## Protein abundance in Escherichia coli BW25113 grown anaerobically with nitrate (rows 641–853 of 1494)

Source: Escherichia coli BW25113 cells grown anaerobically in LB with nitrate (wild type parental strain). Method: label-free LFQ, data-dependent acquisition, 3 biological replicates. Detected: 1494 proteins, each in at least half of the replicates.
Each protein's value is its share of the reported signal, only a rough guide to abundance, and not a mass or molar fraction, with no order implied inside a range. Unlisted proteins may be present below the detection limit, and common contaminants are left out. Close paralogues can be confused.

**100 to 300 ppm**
{"gene": "aidB", "protein name": "Putative acyl-CoA dehydrogenase AidB"}
{"gene": "argG", "protein name": "Argininosuccinate synthase"}
{"gene": "aroB", "protein name": "3-dehydroquinate synthase"}
{"gene": "bamA", "protein name": "Outer membrane protein assembly factor BamA"}
{"gene": "chrR", "protein name": "Quinone reductase"}
{"gene": "corC", "protein name": "Magnesium and cobalt efflux protein CorC"}
{"gene": "cpoB", "protein name": "Cell division coordinator CpoB"}
{"gene": "cysQ", "protein name": "3'(2'),5'-bisphosphate nucleotidase CysQ"}
{"gene": "dacA", "protein name": "D-alanyl-D-alanine carboxypeptidase DacA"}
{"gene": "darP", "protein name": "Dual-action ribosomal maturation protein DarP"}
{"gene": "engB", "protein name": "Probable GTP-binding protein EngB"}
{"gene": "fmt", "protein name": "Methionyl-tRNA formyltransferase"}
{"gene": "frsA", "protein name": "Esterase FrsA"}
{"gene": "galE", "protein name": "UDP-glucose 4-epimerase"}
{"gene": "galF", "protein name": "UTP--glucose-1-phosphate uridylyltransferase"}
{"gene": "garR", "protein name": "2-hydroxy-3-oxopropionate reductase"}
{"gene": "gatC", "protein name": "PTS system galactitol-specific EIIC component"}
{"gene": "glpX", "protein name": "Fructose-1,6-bisphosphatase 1 class 2"}
{"gene": "gnsA", "protein name": "Protein GnsA"}
{"gene": "hflC", "protein name": "Modulator of FtsH protease HflC"}
{"gene": "hscB", "protein name": "Co-chaperone protein HscB"}
{"gene": "hypB", "protein name": "Hydrogenase maturation factor HypB"}
{"gene": "katE", "protein name": "Catalase HPII"}
{"gene": "ligA", "protein name": "DNA ligase"}
{"gene": "ltaE", "protein name": "Low specificity L-threonine aldolase"}
{"gene": "mdaB", "protein name": "NADPH:quinone oxidoreductase MdaB"}
{"gene": "mnmA", "protein name": "tRNA-specific 2-thiouridylase MnmA"}
{"gene": "mnmG", "protein name": "tRNA uridine 5-carboxymethylaminomethyl modification enzyme MnmG"}
{"gene": "murC", "protein name": "UDP-N-acetylmuramate--L-alanine ligase"}
{"gene": "nagZ", "protein name": "Beta-hexosaminidase"}
{"gene": "ndh", "protein name": "Type II NADH:quinone oxidoreductase"}
{"gene": "nikA", "protein name": "Nickel-binding periplasmic protein"}
{"gene": "nirD", "protein name": "Nitrite reductase (NADH) small subunit"}
{"gene": "nrdB", "protein name": "Ribonucleoside-diphosphate reductase 1 subunit beta"}
{"gene": "nrfA", "protein name": "Cytochrome c-552"}
{"gene": "obgE", "protein name": "GTPase ObgE/CgtA"}
{"gene": "orn", "protein name": "Oligoribonuclease"}
{"gene": "pntA", "protein name": "NAD(P) transhydrogenase subunit alpha"}
{"gene": "pntB", "protein name": "NAD(P) transhydrogenase subunit beta"}
{"gene": "ppiA", "protein name": "Peptidyl-prolyl cis-trans isomerase A"}
{"gene": "proC", "protein name": "Pyrroline-5-carboxylate reductase"}
{"gene": "purU", "protein name": "Formyltetrahydrofolate deformylase"}
{"gene": "pyrC", "protein name": "Dihydroorotase"}
{"gene": "rfbD", "protein name": "dTDP-4-dehydrorhamnose reductase"}
{"gene": "ribA", "protein name": "GTP cyclohydrolase-2"}
{"gene": "rimP", "protein name": "Ribosome maturation factor RimP"}
{"gene": "rluD", "protein name": "Ribosomal large subunit pseudouridine synthase D"}
{"gene": "rsmH", "protein name": "Ribosomal RNA small subunit methyltransferase H"}
{"gene": "secY", "protein name": "Protein translocase subunit SecY"}
{"gene": "serA", "protein name": "D-3-phosphoglycerate dehydrogenase"}
{"gene": "slyB", "protein name": "Outer membrane lipoprotein SlyB"}
{"gene": "srlD", "protein name": "Sorbitol-6-phosphate 2-dehydrogenase"}
{"gene": "tldD", "protein name": "Metalloprotease TldD"}
{"gene": "treB", "protein name": "PTS system trehalose-specific EIIBC component"}
{"gene": "trhP", "protein name": "tRNA hydroxylation protein P"}
{"gene": "ubiK", "protein name": "Ubiquinone biosynthesis accessory factor UbiK"}
{"gene": "uup", "protein name": "ATP-binding protein Uup"}
{"gene": "wecB", "protein name": "UDP-N-acetylglucosamine 2-epimerase"}
{"gene": "xthA", "protein name": "Exodeoxyribonuclease III"}
{"gene": "yagE", "protein name": "Putative 2-dehydro-3-deoxy-D-gluconate aldolase YagE"}
{"gene": "ybeD", "protein name": "UPF0250 protein YbeD"}
{"gene": "ybiS", "protein name": "Probable L,D-transpeptidase YbiS"}
{"gene": "ycaR", "protein name": "UPF0434 protein YcaR"}
{"gene": "yceH", "protein name": "UPF0502 protein YceH"}
{"gene": "ydhF", "protein name": "Oxidoreductase YdhF"}
{"gene": "ydhQ", "protein name": "Protein YdhQ"}
{"gene": "yffS", "protein name": "Uncharacterized protein YffS"}
{"gene": "ygiN", "protein name": "Probable quinol monooxygenase YgiN"}
{"gene": "yhbY", "protein name": "RNA-binding protein YhbY"}
{"gene": "yiaF", "protein name": "Uncharacterized protein YiaF"}
{"gene": "yidA", "protein name": "Sugar phosphatase YidA"}
{"gene": "yidC", "protein name": "Membrane protein insertase YidC"}
{"gene": "yihD", "protein name": "Protein YihD"}
{"gene": "yiiS", "protein name": "UPF0381 protein YiiS"}
{"gene": "yjbR", "protein name": "Uncharacterized protein YjbR"}
{"gene": "yniA", "protein name": "Probable ketoamine kinase YniA"}
{"gene": "yoaG", "protein name": "Protein YoaG"}

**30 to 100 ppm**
{"gene": "acrB", "protein": "Multidrug efflux pump subunit AcrB"}
{"gene": "arcB", "protein": "Aerobic respiration control sensor protein ArcB"}
{"gene": "atpC", "protein": "ATP synthase epsilon chain"}
{"gene": "bolA", "protein": "DNA-binding transcriptional regulator BolA"}
{"gene": "btsT", "protein": "Pyruvate/proton symporter BtsT"}
{"gene": "cmk", "protein": "Cytidylate kinase"}
{"gene": "coaBC", "protein": "Coenzyme A biosynthesis bifunctional protein CoaBC"}
{"gene": "cra", "protein": "Catabolite repressor/activator"}
{"gene": "crl", "protein": "Sigma factor-binding protein Crl"}
{"gene": "curA", "protein": "NADPH-dependent curcumin reductase"}
{"gene": "cysB", "protein": "HTH-type transcriptional regulator CysB"}
{"gene": "cysE", "protein": "Serine acetyltransferase"}
{"gene": "cysP", "protein": "Thiosulfate-binding protein"}
{"gene": "dcd", "protein": "dCTP deaminase"}
{"gene": "ddlB", "protein": "D-alanine--D-alanine ligase B"}
{"gene": "def", "protein": "Peptide deformylase"}
{"gene": "degQ", "protein": "Periplasmic pH-dependent serine endoprotease DegQ"}
{"gene": "dgcQ", "protein": "Probable diguanylate cyclase DgcQ"}
{"gene": "dut", "protein": "Deoxyuridine 5'-triphosphate nucleotidohydrolase"}
{"gene": "epd", "protein": "D-erythrose-4-phosphate dehydrogenase"}
{"gene": "era", "protein": "GTPase Era"}
{"gene": "fadR", "protein": "Fatty acid metabolism regulator protein"}
{"gene": "fnr", "protein": "Fumarate and nitrate reduction regulatory protein"}
{"gene": "folD", "protein": "Bifunctional protein FolD"}
{"gene": "folE", "protein": "GTP cyclohydrolase 1"}
{"gene": "frdB", "protein": "Fumarate reductase iron-sulfur subunit"}
{"gene": "fruA", "protein": "PTS system fructose-specific EIIB'BC component"}
{"gene": "ghrA", "protein": "Glyoxylate/hydroxypyruvate reductase A"}
{"gene": "ghrB", "protein": "Glyoxylate/hydroxypyruvate reductase B"}
{"gene": "glgA", "protein": "Glycogen synthase"}
{"gene": "gloC", "protein": "Hydroxyacylglutathione hydrolase GloC"}
{"gene": "gltI", "protein": "Glutamate/aspartate import solute-binding protein"}
{"gene": "gmk", "protein": "Guanylate kinase"}
{"gene": "gntR", "protein": "HTH-type transcriptional regulator GntR"}
{"gene": "gpsA", "protein": "Glycerol-3-phosphate dehydrogenase [NAD(P)+]"}
{"gene": "gshA", "protein": "Glutamate--cysteine ligase"}
{"gene": "guaC", "protein": "GMP reductase"}
{"gene": "hemC", "protein": "Porphobilinogen deaminase"}
{"gene": "hflX", "protein": "GTPase HflX"}
{"gene": "hisJ", "protein": "Histidine-binding periplasmic protein"}
{"gene": "iscR", "protein": "HTH-type transcriptional regulator IscR"}
{"gene": "kdsB", "protein": "3-deoxy-manno-octulosonate cytidylyltransferase"}
{"gene": "kdsD", "protein": "Arabinose 5-phosphate isomerase KdsD"}
{"gene": "lptA", "protein": "Lipopolysaccharide export system protein LptA"}
{"gene": "lptB", "protein": "Lipopolysaccharide export system ATP-binding protein LptB"}
{"gene": "lpxD", "protein": "UDP-3-O-(3-hydroxymyristoyl)glucosamine N-acyltransferase"}
{"gene": "metJ", "protein": "Met repressor"}
{"gene": "metL", "protein": "Bifunctional aspartokinase/homoserine dehydrogenase 2"}
{"gene": "mgsA", "protein": "Methylglyoxal synthase"}
{"gene": "miaB", "protein": "tRNA-2-methylthio-N(6)-dimethylallyladenosine synthase"}
{"gene": "mnmE", "protein": "tRNA modification GTPase MnmE"}
{"gene": "moaD", "protein": "Molybdopterin synthase sulfur carrier subunit"}
{"gene": "mog", "protein": "Molybdopterin adenylyltransferase"}
{"gene": "mscS", "protein": "Small-conductance mechanosensitive channel"}
{"gene": "msrC", "protein": "Free methionine-R-sulfoxide reductase"}
{"gene": "mug", "protein": "G/U mismatch-specific DNA glycosylase"}
{"gene": "murD", "protein": "UDP-N-acetylmuramoylalanine--D-glutamate ligase"}
{"gene": "mutS", "protein": "DNA mismatch repair protein MutS"}
{"gene": "nagC", "protein": "DNA-binding transcriptional dual regulator NagC"}
{"gene": "nanQ", "protein": "N-acetylneuraminate anomerase NanQ"}
{"gene": "nanY", "protein": "2,7-anhydro-N-acetylneuraminate hydratase"}
{"gene": "nuoB", "protein": "NADH-quinone oxidoreductase subunit B"}
{"gene": "nupC", "protein": "Nucleoside permease NupC"}
{"gene": "oppF", "protein": "Oligopeptide transport ATP-binding protein OppF"}
{"gene": "pal", "protein": "Peptidoglycan-associated lipoprotein"}
{"gene": "parE", "protein": "DNA topoisomerase 4 subunit B"}
{"gene": "pdxH", "protein": "Pyridoxine/pyridoxamine 5'-phosphate oxidase"}
{"gene": "pdxI", "protein": "Pyridoxine 4-dehydrogenase"}
{"gene": "pdxK", "protein": "Pyridoxine/pyridoxal/pyridoxamine kinase"}
{"gene": "pheA", "protein": "Bifunctional chorismate mutase/prephenate dehydratase"}
{"gene": "pitA", "protein": "Low-affinity inorganic phosphate transporter PitA"}
{"gene": "ppk", "protein": "Polyphosphate kinase"}
{"gene": "ppx", "protein": "Exopolyphosphatase"}
{"gene": "prc", "protein": "Tail-specific protease"}
{"gene": "prfA", "protein": "Peptide chain release factor RF1"}
{"gene": "prmB", "protein": "Ribosomal protein uL3 glutamine methyltransferase"}
{"gene": "proP", "protein": "Proline/betaine transporter"}
{"gene": "psd", "protein": "Phosphatidylserine decarboxylase proenzyme"}
{"gene": "purC", "protein": "Phosphoribosylaminoimidazole-succinocarboxamide synthase"}
{"gene": "pyrB", "protein": "Aspartate carbamoyltransferase catalytic subunit"}
{"gene": "pyrF", "protein": "Orotidine 5'-phosphate decarboxylase"}
{"gene": "queC", "protein": "7-cyano-7-deazaguanine synthase"}
{"gene": "rapZ", "protein": "RNase adapter protein RapZ"}
{"gene": "rbsD", "protein": "D-ribose pyranase"}
{"gene": "rclA", "protein": "Probable pyridine nucleotide-disulfide oxidoreductase RclA"}
{"gene": "rdgC", "protein": "Recombination-associated protein RdgC"}
{"gene": "relA", "protein": "GTP pyrophosphokinase"}
{"gene": "ribD", "protein": "Riboflavin biosynthesis protein RibD"}
{"gene": "rihC", "protein": "Non-specific ribonucleoside hydrolase RihC"}
{"gene": "rimM", "protein": "Ribosome maturation factor RimM"}
{"gene": "rimO", "protein": "Ribosomal protein uS12 methylthiotransferase RimO"}
{"gene": "rlmI", "protein": "Ribosomal RNA large subunit methyltransferase I"}
{"gene": "rlmJ", "protein": "Ribosomal RNA large subunit methyltransferase J"}
{"gene": "rluC", "protein": "Ribosomal large subunit pseudouridine synthase C"}
{"gene": "rof", "protein": "Protein rof"}
{"gene": "roxA", "protein": "Ribosomal protein uL16 3-hydroxylase"}
{"gene": "rpe", "protein": "Ribulose-phosphate 3-epimerase"}
{"gene": "rsfS", "protein": "Ribosomal silencing factor RsfS"}
{"gene": "rsmA", "protein": "Ribosomal RNA small subunit methyltransferase A"}
{"gene": "rsmC", "protein": "Ribosomal RNA small subunit methyltransferase C"}
{"gene": "sbcB", "protein": "Exodeoxyribonuclease I"}
{"gene": "selA", "protein": "L-seryl-tRNA(Sec) selenium transferase"}
{"gene": "smpB", "protein": "SsrA-binding protein"}
{"gene": "sodC", "protein": "Superoxide dismutase [Cu-Zn]"}
{"gene": "solA", "protein": "N-methyl-L-tryptophan oxidase"}
{"gene": "speB", "protein": "Agmatinase"}
{"gene": "speD", "protein": "S-adenosylmethionine decarboxylase proenzyme"}
{"gene": "speG", "protein": "Spermidine N(1)-acetyltransferase"}
{"gene": "sufS", "protein": "Cysteine desulfurase"}
{"gene": "tas", "protein": "Protein tas"}
{"gene": "tatA", "protein": "Sec-independent protein translocase protein TatA"}
{"gene": "tyrB", "protein": "Aromatic-amino-acid aminotransferase"}
{"gene": "ubiD", "protein": "3-octaprenyl-4-hydroxybenzoate carboxy-lyase"}
{"gene": "udk", "protein": "Uridine kinase"}
{"gene": "usg", "protein": "USG-1 protein"}
{"gene": "uvrB", "protein": "UvrABC system protein B"}
{"gene": "wbbI", "protein": "Beta-1,6-galactofuranosyltransferase WbbI"}
{"gene": "yaeP", "protein": "UPF0253 protein YaeP"}
{"gene": "yajL", "protein": "Protein/nucleic acid deglycase 3"}
{"gene": "ybcJ", "protein": "Putative RNA-binding protein YbcJ"}
{"gene": "ybgS", "protein": "Uncharacterized protein YbgS"}
{"gene": "ycaO", "protein": "Ribosomal protein S12 methylthiotransferase accessory factor YcaO"}
{"gene": "ycdY", "protein": "Chaperone protein YcdY"}
{"gene": "yceD", "protein": "Large ribosomal RNA subunit accumulation protein YceD"}
{"gene": "ydcH", "protein": "Uncharacterized protein YdcH"}
{"gene": "yeaO", "protein": "Uncharacterized protein YeaO"}
{"gene": "yebV", "protein": "Uncharacterized protein YebV"}
{"gene": "yeeZ", "protein": "Protein YeeZ"}
{"gene": "yejK", "protein": "Nucleoid-associated protein YejK"}
{"gene": "yfcE", "protein": "Phosphodiesterase YfcE"}
{"gene": "yggS", "protein": "Pyridoxal phosphate homeostasis protein"}
{"gene": "yghU", "protein": "Disulfide-bond oxidoreductase YghU"}
{"gene": "ygjR", "protein": "Uncharacterized oxidoreductase YgjR"}
{"gene": "yhfA", "protein": "Protein YhfA"}
{"gene": "yhhW", "protein": "Quercetin 2,3-dioxygenase"}
{"gene": "yhjJ", "protein": "Protein YhjJ"}